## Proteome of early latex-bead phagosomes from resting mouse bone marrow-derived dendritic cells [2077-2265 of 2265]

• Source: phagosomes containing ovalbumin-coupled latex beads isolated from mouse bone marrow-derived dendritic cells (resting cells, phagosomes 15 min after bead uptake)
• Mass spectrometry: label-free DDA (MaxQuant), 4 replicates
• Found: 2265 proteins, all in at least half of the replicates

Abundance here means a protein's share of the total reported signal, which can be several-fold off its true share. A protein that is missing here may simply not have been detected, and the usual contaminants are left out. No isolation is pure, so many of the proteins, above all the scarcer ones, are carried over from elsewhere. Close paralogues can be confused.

| rank | symbol | accession | name | amount (ppm) | found in | usual location |
| --- | --- | --- | --- | --- | --- | --- |
| 2077 | Usp19 | E9Q9M5 | Ubiquitin carboxyl-terminal hydrolase | 3.4 | 2/4 |  |
| 2078 | Trap1 | Q9CQN1 | Heat shock protein 75 kDa, mitochondrial | 3.4 | 2/4 | mitochondrion |
| 2079 | Arhgap4 | E9Q4R3 | Protein Arhgap4 | 3.4 | 2/4 |  |
| 2080 | Utrn | E9Q6R7 | Protein Utrn | 3.4 | 3/4 |  |
| 2081 | Pld4 | Q8BG07 | 5'-3' exonuclease PLD4 | 3.4 | 2/4 | endoplasmic reticulum and Golgi |
| 2082 | Lmf2 | Q8C3X8 | Lipase maturation factor 2 | 3.4 | 2/4 | endoplasmic reticulum |
| 2083 | Actr10 | Q9QZB7 | Actin-related protein 10 | 3.4 | 2/4 | cytoplasm and cytoskeleton |
| 2084 | Mars1 | Q68FL6 | Methionine--tRNA ligase, cytoplasmic | 3.3 | 2/4 | cytoplasm and cytosol |
| 2085 | Lrrc40 | F6RDA7 | Leucine-rich repeat-containing protein 40 | 3.3 | 3/4 |  |
| 2086 | Luzp1 | Q8R4U7 | Leucine zipper protein 1 | 3.3 | 3/4 | cytoplasm and cytoskeleton |
| 2087 | Rbsn | Q80Y56 | Rabenosyn-5 | 3.3 | 2/4 | cell membrane and early endosome membrane |
| 2088 | Q8C708 | Q8C708 | Transmembrane protein C16orf54 homolog | 3.3 | 2/4 | membrane |
| 2089 | Ell | O08856 | RNA polymerase II elongation factor ELL | 3.2 | 2/4 | nucleus and cajal body |
| 2090 | Kars1 | Q99MN1 | Lysine--tRNA ligase | 3.2 | 2/4 | cytoplasm and cytosol |
| 2091 | Gpalpp1 | Q69ZC8 | GPALPP motifs-containing protein 1 | 3.1 | 2/4 |  |
| 2092 | Bcl10 | Q9Z0H7 | B-cell lymphoma/leukemia 10 | 3.1 | 2/4 | cytoplasm and membrane raft |
| 2093 | Tbcc | Q8VCN9 | Tubulin-specific chaperone C | 3.1 | 3/4 | cytoplasm |
| 2094 | Ubxn1 | Q922Y1 | UBX domain-containing protein 1 | 3.1 | 2/4 | cytoplasm |
| 2095 | Mcm6 | P97311 | DNA replication licensing factor MCM6 | 3.1 | 2/4 | nucleus and chromosome |
| 2096 | Rnf5 | O35445 | E3 ubiquitin-protein ligase RNF5 | 3.1 | 2/4 | cell membrane and mitochondrion |
| 2097 | Iqsec2 | D3Z6V7 | IQ motif and SEC7 domain-containing protein 2 | 3 | 2/4 |  |
| 2098 | Rusf1 | Q91W34 | RUS family member 1 | 3 | 2/4 | membrane |
| 2099 | Nmi | O35309 | N-myc-interactor | 3 | 2/4 | cytoplasm and nucleus |
| 2100 | Tjp2 | Q9Z0U1 | Tight junction protein 2 | 2.9 | 2/4 | cell junction and adherens junction |
| 2101 | Twf1 | Q91YR1 | Twinfilin-1 | 2.9 | 2/4 | cytoplasm and cytoskeleton |
| 2102 | St13 | F8WJK8 | Hsc70-interacting protein | 2.9 | 2/4 |  |
| 2103 | Hmgcr | F2Z470 | 3-hydroxy-3-methylglutaryl-coenzyme A reductase | 2.9 | 2/4 |  |
| 2104 | Wbscr22 | Q9DCT4 | MCG16714, isoform CRA_a | 2.9 | 2/4 |  |
| 2105 | Emc6 | Q9CQW0 | ER membrane protein complex subunit 6 | 2.9 | 2/4 | endoplasmic reticulum |
| 2106 | Cnot1 | Q6ZQ08 | CCR4-NOT transcription complex subunit 1 | 2.9 | 2/4 | cytoplasm and p-body |
| 2107 | Zwint | Q9CQU5 | Outer kinetochore KNL1 complex subunit ZWINT | 2.8 | 2/4 | nucleus and chromosome |
| 2108 | Seh1l | Q8R2U0 | Nucleoporin SEH1 | 2.8 | 2/4 | chromosome and centromere |
| 2109 | Plgrkt | Q9D3P8 | Plasminogen receptor (KT) | 2.8 | 2/4 | cell membrane |
| 2110 | Rasal3 | D3Z6Z7 | MCG125477, isoform CRA_a | 2.8 | 2/4 |  |
| 2111 | Birc6 | S4R1L5 | Baculoviral IAP repeat-containing protein 6 | 2.8 | 2/4 |  |
| 2112 | Tbc1d1 | E9Q6L4 | TBC1 domain family member 1 | 2.7 | 2/4 |  |
| 2113 | Etfdh | Q6PF96 | Electron transfer flavoprotein-ubiquinone oxidoreductase, mitochondrial | 2.7 | 2/4 |  |
| 2114 | Fcgr3 | P08508 | Low affinity immunoglobulin gamma Fc region receptor III | 2.7 | 2/4 | cell membrane |
| 2115 | Gipc1 | Q9Z0G0 | PDZ domain-containing protein GIPC1 | 2.7 | 2/4 | cytoplasm and membrane |
| 2116 | Clec6a | Q9JKF4 | C-type lectin domain family 6 member A | 2.7 | 2/4 | cell membrane |
| 2117 | Pdcl3 | Q8BVF2 | Phosducin-like protein 3 | 2.7 | 2/4 | cytoplasm and perinuclear region |
| 2118 | Acox1 | Q9R0H0 | Peroxisomal acyl-coenzyme A oxidase 1 | 2.7 | 2/4 | peroxisome |
| 2119 | Pnpt1 | Q8K1R3 | Polyribonucleotide nucleotidyltransferase 1, mitochondrial | 2.6 | 2/4 | cytoplasm and mitochondrion |
| 2120 | Pdcd11 | Q6NS46 | Protein RRP5 homolog | 2.6 | 2/4 | nucleus and nucleolus |
| 2121 | Gse1 | Q3U3C9 | Genetic suppressor element 1 | 2.6 | 2/4 |  |
| 2122 | Ak3 | Q9WTP7 | GTP:AMP phosphotransferase AK3, mitochondrial | 2.6 | 2/4 | mitochondrion |
| 2123 | Naa50 | Q6PGB6 | N-alpha-acetyltransferase 50 | 2.6 | 2/4 | cytoplasm and nucleus |
| 2124 | Ermp1 | Q3UVK0 | Endoplasmic reticulum metallopeptidase 1 | 2.6 | 2/4 | endoplasmic reticulum |
| 2125 | Ly9 | E9PX73 | T-lymphocyte surface antigen Ly-9 | 2.6 | 2/4 |  |
| 2126 | Trafd1 | Q3UDK1 | TRAF-type zinc finger domain-containing protein 1 | 2.5 | 2/4 |  |
| 2127 | Ccar2 | Q8VDP4 | Cell cycle and apoptosis regulator protein 2 | 2.5 | 2/4 | nucleus and cytoplasm |
| 2128 | Mmp25 | Q3U435 | Matrix metalloproteinase-25 | 2.4 | 2/4 | cell membrane |
| 2129 | Rnmt | D3Z4K1 | mRNA cap guanine-N7 methyltransferase | 2.4 | 2/4 |  |
| 2130 | Fubp3 | A2AJ72 | Far upstream element (FUSE) binding protein 3 | 2.4 | 2/4 |  |
| 2131 | Cmpk1 | Q9DBP5 | UMP-CMP kinase | 2.4 | 2/4 | nucleus and cytoplasm |
| 2132 | Mycbp2 | F6SMY7 | Probable E3 ubiquitin-protein ligase MYCBP2 | 2.4 | 2/4 |  |
| 2133 | Stk38 | Q91VJ4 | Serine/threonine-protein kinase 38 | 2.4 | 2/4 | nucleus and cytoplasm |
| 2134 | Acads | F6RAZ3 | Short-chain-specific acyl-CoA dehydrogenase, mitochondrial | 2.3 | 2/4 |  |
| 2135 | Ctdsp1 | P58466 | Carboxy-terminal domain RNA polymerase II polypeptide A small phosphatase 1 | 2.3 | 2/4 | nucleus |
| 2136 | Tp53bp1 | P70399 | TP53-binding protein 1 | 2.3 | 2/4 | nucleus and chromosome |
| 2137 | Mapk7 | Q9WVS8 | Mitogen-activated protein kinase 7 | 2.3 | 2/4 | cytoplasm and nucleus |
| 2138 | Myd88 | P22366 | Myeloid differentiation primary response protein MyD88 | 2.3 | 2/4 | cytoplasm and nucleus |
| 2139 | Ddx41 | Q91VN6 | Probable ATP-dependent RNA helicase DDX41 | 2.3 | 2/4 | nucleus and cytoplasm |
| 2140 | Ncoa5 | Q91W39 | Nuclear receptor coactivator 5 | 2.2 | 3/4 | nucleus |
| 2141 | Smchd1 | Q6P5D8 | Structural maintenance of chromosomes flexible hinge domain-containing protein 1 | 2.2 | 2/4 | chromosome |
| 2142 | Snx1 | Q6NZD2 | Sorting nexin 1 | 2.2 | 2/4 |  |
| 2143 | Smg8 | Q8VE18 | Nonsense-mediated mRNA decay factor SMG8 | 2.2 | 2/4 |  |
| 2144 | Mecp2 | Q9Z2D6 | Methyl-CpG-binding protein 2 | 2.2 | 2/4 | nucleus |
| 2145 | Opa1 | P58281 | Dynamin-like GTPase OPA1, mitochondrial | 2.2 | 2/4 | mitochondrion |
| 2146 | Spg20 | D3Z3F8 | Spartin | 2.2 | 3/4 |  |
| 2147 | Nhsl2 | B1AXH1 | NHS-like protein 2 | 2.1 | 2/4 |  |
| 2148 | Tiam1 | G3UWG2 | T-cell lymphoma invasion and metastasis 1 | 2.1 | 2/4 |  |
| 2149 | Map3k1 | F8VQ72 | Mitogen-activated protein kinase kinase kinase 1 | 2.1 | 2/4 |  |
| 2150 | Ncapd2 | Q8K2Z4 | Condensin complex subunit 1 | 2.1 | 2/4 | nucleus and cytoplasm |
| 2151 | Mcl1 | P97287 | Induced myeloid leukemia cell differentiation protein Mcl-1 homolog | 2.1 | 2/4 | membrane and cytoplasm |
| 2152 | Osbpl1a | Q91XL9 | Oxysterol-binding protein-related protein 1 | 2.1 | 2/4 | late endosome |
| 2153 | Pura | P42669 | Transcriptional activator protein Pur-alpha | 2.1 | 2/4 | nucleus |
| 2154 | Tbc1d20 | Q9D9I4 | TBC1 domain family member 20 | 2.1 | 2/4 | membrane |
| 2155 | Strn4 | P58404 | Striatin-4 | 2.1 | 2/4 | cytoplasm and membrane |
| 2156 | Ly75 | Q60767 | Lymphocyte antigen 75 | 2.1 | 2/4 | membrane |
| 2157 | Cnnm3 | Q32NY4 | Metal transporter CNNM3 | 2.1 | 2/4 | cell membrane |
| 2158 | Celf2 | V9GX43 | CUGBP Elav-like family member 2 | 2 | 2/4 |  |
| 2159 | Ddi2 | A2ADY9 | Protein DDI1 homolog 2 | 2 | 2/4 | cytoplasm and cytosol |
| 2160 | Tent4b | Q68ED3 | Terminal nucleotidyltransferase 4B | 2 | 2/4 | nucleus and nucleolus |
| 2161 | Rsf1 | E9PWW9 | Protein Rsf1 | 2 | 2/4 |  |
| 2162 | Plekhg1 | Q3UX37 | Protein Plekhg1 | 2 | 2/4 |  |
| 2163 | Grb2 | B1AT92 | Growth factor receptor-bound protein 2 | 2 | 2/4 |  |
| 2164 | Ppfia1 | B2RXW8 | Ppfia1 protein | 2 | 2/4 |  |
| 2165 | Clmp | Q8R373 | CXADR-like membrane protein | 2 | 2/4 | cell junction and tight junction |
| 2166 | Nfx1 | B1AY10 | Transcriptional repressor NF-X1 | 2 | 2/4 | nucleus |
| 2167 | AI607873 | E9Q3L4 | Protein AI607873 | 2 | 2/4 |  |
| 2168 | Clcn6 | O35454 | H(+)/Cl(-) exchange transporter 6 | 2 | 2/4 | late endosome membrane |
| 2169 | F10 | O88947 | Coagulation factor X | 1.9 | 2/4 | secreted |
| 2170 | Tcerg1 | Q8CGF7 | Transcription elongation regulator 1 | 1.9 | 2/4 | nucleus |
| 2171 | Mdh1 | P14152 | Malate dehydrogenase, cytoplasmic | 1.9 | 2/4 | cytoplasm and cytosol |
| 2172 | Hmox1 | P14901 | Heme oxygenase 1 | 1.9 | 2/4 | endoplasmic reticulum |
| 2173 | Dhcr24 | Q8VCH6 | Delta(24)-sterol reductase | 1.9 | 2/4 | endoplasmic reticulum and Golgi |
| 2174 | Psma3 | O70435 | Proteasome subunit alpha type-3 | 1.9 | 2/4 | cytoplasm and nucleus |
| 2175 | Hcar2 | Q9EP66 | Hydroxycarboxylic acid receptor 2 | 1.9 | 2/4 | cell membrane |
| 2176 | Spast | Q9QYY8 | Spastin | 1.9 | 2/4 | membrane and endoplasmic reticulum |
| 2177 | Chm | Q3UR39 | Rab proteins geranylgeranyltransferase component A 1 | 1.9 | 2/4 |  |
| 2178 | Dok3 | Q9QZK7 | Docking protein 3 | 1.9 | 2/4 | cytoplasm and cell membrane |
| 2179 | Vcpip1 | Q8CDG3 | Deubiquitinating protein VCPIP1 | 1.9 | 2/4 | nucleus and cytoplasm |
| 2180 | Vipas39 | Q8BGQ1 | Spermatogenesis-defective protein 39 homolog | 1.9 | 2/4 | cytoplasm and cytoplasmic vesicle |
| 2181 | Usf2 | E9PXC2 | Upstream stimulatory factor 2 | 1.9 | 2/4 |  |
| 2182 | Rtn3 | Q9ES97 | Reticulon-3 | 1.8 | 2/4 | endoplasmic reticulum and Golgi |
| 2183 | Nemf | Q8CCP0 | Ribosome quality control complex subunit NEMF | 1.8 | 2/4 | cytoplasm and cytosol |
| 2184 | Fam76a | Q922G2 | Protein FAM76A | 1.8 | 2/4 |  |
| 2185 | Dennd1c | Q8CFK6 | DENN domain-containing protein 1C | 1.8 | 2/4 | cytoplasm and cytosol |
| 2186 | Gan | Q8CA72 | Gigaxonin | 1.8 | 2/4 | cytoplasm and cytoskeleton |
| 2187 | Rbm26 | Q6NZN0 | RNA-binding protein 26 | 1.8 | 2/4 |  |
| 2188 | Tlr7 | P58681 | Toll-like receptor 7 | 1.8 | 2/4 | endosome membrane and endoplasmic reticulum |
| 2189 | Exosc6 | Q8BTW3 | Exosome complex component MTR3 | 1.7 | 2/4 | cytoplasm and nucleus |
| 2190 | Gpkow | Q56A08 | G-patch domain and KOW motifs-containing protein | 1.7 | 2/4 | nucleus |
| 2191 | Slc43a2 | Q8CGA3 | Large neutral amino acids transporter small subunit 4 | 1.7 | 2/4 | cell membrane and basolateral cell membrane |
| 2192 | Mfsd6 | Q8CBH5 | Major facilitator superfamily domain-containing protein 6 | 1.7 | 2/4 | membrane |
| 2193 | P3h1 | Q3V1T4 | Prolyl 3-hydroxylase 1 | 1.6 | 2/4 | endoplasmic reticulum and secreted |
| 2194 | Plekho1 | Q9JIY0 | Pleckstrin homology domain-containing family O member 1 | 1.6 | 2/4 | cell membrane and nucleus |
| 2195 | Dnajc2 | E9Q9H2 | DnaJ homolog subfamily C member 2 | 1.6 | 2/4 |  |
| 2196 | Kcnab2 | Q3UPV6 | Voltage-gated potassium channel subunit beta-2 | 1.6 | 2/4 |  |
| 2197 | Atrx | Q61687 | Transcriptional regulator ATRX | 1.5 | 2/4 | nucleus and chromosome |
| 2198 | Rad50 | P70388 | DNA repair protein RAD50 | 1.5 | 2/4 | nucleus and chromosome |
| 2199 | Atg9a | Q68FE2 | Autophagy-related protein 9A | 1.5 | 2/4 | preautophagosomal structure membrane and cytoplasmic vesicle |
| 2200 | Gapvd1 | Q6PAR5 | GTPase-activating protein and VPS9 domain-containing protein 1 | 1.5 | 2/4 | membrane and endosome |
| 2201 | Gtf2i | G3UYD0 | General transcription factor II-I | 1.5 | 2/4 |  |
| 2202 | Arrb1 | Q8BWG8 | Beta-arrestin-1 | 1.5 | 2/4 | cytoplasm and nucleus |
| 2203 | Pgrmc2 | Q80UU9 | Membrane-associated progesterone receptor component 2 | 1.5 | 2/4 | membrane and nucleus |
| 2204 | Fsaf1 | Q8CIL4 | 40S small subunit processome assembly factor 1 | 1.5 | 2/4 | chromosome and nucleus |
| 2205 | Tm6sf1 | D3YX52 | Transmembrane 6 superfamily member 1 | 1.5 | 2/4 |  |
| 2206 | Nsrp1 | Q5NCR9 | Nuclear speckle splicing regulatory protein 1 | 1.5 | 2/4 | nucleus |
| 2207 | Wapal | B7ZP47 | Wapal protein | 1.4 | 2/4 |  |
| 2208 | Ctnnbl1 | Q9CWL8 | Beta-catenin-like protein 1 | 1.4 | 2/4 | nucleus |
| 2209 | Tbc1d10b | Q8BHL3 | TBC1 domain family member 10B | 1.4 | 2/4 | cytoplasm |
| 2210 | Prg2 | Q61878 | Bone marrow proteoglycan | 1.3 | 2/4 | secreted |
| 2211 | Api5 | O35841 | Apoptosis inhibitor 5 | 1.3 | 2/4 | nucleus and cytoplasm |
| 2212 | Gna15 | P30678 | Guanine nucleotide-binding protein subunit alpha-15 | 1.3 | 2/4 |  |
| 2213 | Fam50a | Q9WV03 | Protein FAM50A | 1.3 | 2/4 | nucleus |
| 2214 | Camk2d | Q6PHZ2 | Calcium/calmodulin-dependent protein kinase type II subunit delta | 1.3 | 2/4 | cell membrane and sarcolemma |
| 2215 | Sp100 | Q3U5P2 | Nuclear autoantigen Sp-100 | 1.2 | 2/4 |  |
| 2216 | Kdm3b | Q6ZPY7 | Lysine-specific demethylase 3B | 1.2 | 2/4 | nucleus |
| 2217 | Rell1 | Q8K2J7 | RELT-like protein 1 | 1.2 | 2/4 | cell membrane |
| 2218 | Pbrm1 | D3Z1N4 | Protein polybromo-1 | 1.2 | 2/4 |  |
| 2219 | Slirp | Q9D8T7 | SRA stem-loop-interacting RNA-binding protein, mitochondrial | 1.2 | 2/4 | mitochondrion and nucleus |
| 2220 | Smg9 | D3Z719 | Protein SMG9 | 1.2 | 2/4 |  |
| 2221 | Atp2c1 | Q8BMS7 | Calcium-transporting ATPase type 2C member 1 | 1.1 | 2/4 |  |
| 2222 | Mrpl46 | Q9EQI8 | Large ribosomal subunit protein mL46 | 1.1 | 2/4 | mitochondrion |
| 2223 | Gsk3b | Q9WV60 | Glycogen synthase kinase-3 beta | 1.1 | 2/4 | cytoplasm and nucleus |
| 2224 | Cox5b | P19536 | Cytochrome c oxidase subunit 5B, mitochondrial | 1.1 | 2/4 | mitochondrion |
| 2225 | Cul1 | Q3TPM3 | Cullin-1 | 1.1 | 2/4 |  |
| 2226 | Slc9a6 | B0QZV3 | Sodium/hydrogen exchanger | 1.1 | 2/4 |  |
| 2227 | Gcc1 | F6VDD7 | GRIP and coiled-coil domain-containing protein 1 | 1.1 | 2/4 |  |
| 2228 | Micu1 | E9Q9E0 | Calcium uptake protein 1, mitochondrial | 1.1 | 2/4 |  |
| 2229 | Pik3r6 | Q3U6Q4 | Phosphoinositide 3-kinase regulatory subunit 6 | 1.1 | 2/4 | cytoplasm and cell membrane |
| 2230 | Zc2hc1a | Q8BJH1 | Zinc finger C2HC domain-containing protein 1A | 1 | 2/4 |  |
| 2231 | Dgkz | Q80UP3 | Diacylglycerol kinase zeta | 1 | 2/4 | nucleus and cytoplasm |
| 2232 | Wdr43 | Q6ZQL4 | WD repeat-containing protein 43 | 1 | 2/4 | nucleus and nucleolus |
| 2233 | Psmd12 | Q9D8W5 | 26S proteasome non-ATPase regulatory subunit 12 | 0.98 | 2/4 |  |
| 2234 | Nup88 | Q8CEC0 | Nuclear pore complex protein Nup88 | 0.97 | 2/4 | nucleus and nuclear pore complex |
| 2235 | Ptrh2 | Q8R2Y8 | Peptidyl-tRNA hydrolase 2, mitochondrial | 0.96 | 2/4 | mitochondrion |
| 2236 | Galnt7 | Q80VA0 | N-acetylgalactosaminyltransferase 7 | 0.96 | 2/4 | Golgi |
| 2237 | Gpatch8 | A2A6A1 | G patch domain-containing protein 8 | 0.96 | 2/4 |  |
| 2238 | 1700030K09Rik | E9Q7C0 | Protein 1700030K09Rik | 0.94 | 2/4 |  |
| 2239 | Dnaja3 | Q99M87 | DnaJ homolog subfamily A member 3, mitochondrial | 0.93 | 2/4 | mitochondrion and cytoplasm |
| 2240 | Dhx38 | Q80X98 | DEAH (Asp-Glu-Ala-His) box polypeptide 38 | 0.91 | 2/4 |  |
| 2241 | Prkaa1 | Q5EG47 | 5'-AMP-activated protein kinase catalytic subunit alpha-1 | 0.9 | 2/4 | cytoplasm and nucleus |
| 2242 | Gaa | P70699 | Lysosomal alpha-glucosidase | 0.9 | 2/4 | lysosome |
| 2243 | Hspa1a | Q61696 | Heat shock 70 kDa protein 1A | 0.89 | 2/4 | cytoplasm and nucleus |
| 2244 | Smap | Q9R0P4 | Small acidic protein | 0.88 | 2/4 |  |
| 2245 | Cep55 | Q8BT07 | Centrosomal protein of 55 kDa | 0.88 | 2/4 | cytoplasm and cytoskeleton |
| 2246 | Exoc3 | Q6KAR6 | Exocyst complex component 3 | 0.85 | 2/4 | cytoplasm and perinuclear region |
| 2247 | Cd86 | P42082 | T-lymphocyte activation antigen CD86 | 0.84 | 2/4 | cell membrane |
| 2248 | Mthfd1 | Q922D8 | C-1-tetrahydrofolate synthase, cytoplasmic | 0.82 | 2/4 | cytoplasm |
| 2249 | Trabd | E9Q7A5 | TraB domain-containing protein | 0.82 | 2/4 |  |
| 2250 | Atp8a1 | P70704 | Phospholipid-transporting ATPase IA | 0.81 | 2/4 | cytoplasmic vesicle and secretory vesicle |
| 2251 | Themis2 | Q91YX0 | Protein THEMIS2 | 0.76 | 2/4 | nucleus and cytoplasm |
| 2252 | Epb41l3 | Q9WV92 | Band 4.1-like protein 3 | 0.73 | 2/4 | cytoplasm and cytoskeleton |
| 2253 | Rrp15 | Q9CYX7 | RRP15-like protein | 0.66 | 2/4 |  |
| 2254 | Clec4a4 | Q5YIR8 | C-type lectin domain family 4, member a4 | 0.65 | 2/4 |  |
| 2255 | Ptcd3 | Q14C51 | Small ribosomal subunit protein mS39 | 0.62 | 2/4 | mitochondrion |
| 2256 | Acad9 | Q8JZN5 | Complex I assembly factor ACAD9, mitochondrial | 0.61 | 2/4 | mitochondrion |
| 2257 | Itpa | Q9D892 | Inosine triphosphate pyrophosphatase | 0.61 | 2/4 | cytoplasm |
| 2258 | Adamtsl4 | Q80T21 | ADAMTS-like protein 4 | 0.59 | 2/4 | secreted and extracellular space |
| 2259 | Isg20l2 | Q3U1G5 | Interferon-stimulated 20 kDa exonuclease-like 2 | 0.57 | 2/4 | nucleus and nucleolus |
| 2260 | Ppp2r5a | Q6PD03 | Serine/threonine-protein phosphatase 2A 56 kDa regulatory subunit alpha isoform | 0.56 | 2/4 | cytoplasm and nucleus |
| 2261 | Ceacam1 | P31809 | Cell adhesion molecule CEACAM1 | 0.55 | 2/4 | cell membrane and lateral cell membrane |
| 2262 | Gm7694 | J3QNH8 | Protein Gm7694 | 0.55 | 2/4 |  |
| 2263 | Daam1 | Q8BPM0 | Disheveled-associated activator of morphogenesis 1 | 0.54 | 2/4 | cytoplasm and cytoskeleton |
| 2264 | Ddx39b | Q9Z1N5 | Spliceosome RNA helicase Ddx39b | 0.36 | 2/4 | nucleus and cytoplasm |
| 2265 | Slc33a1 | Q99J27 | Acetyl-coenzyme A transporter 1 | 0.27 | 2/4 | endoplasmic reticulum |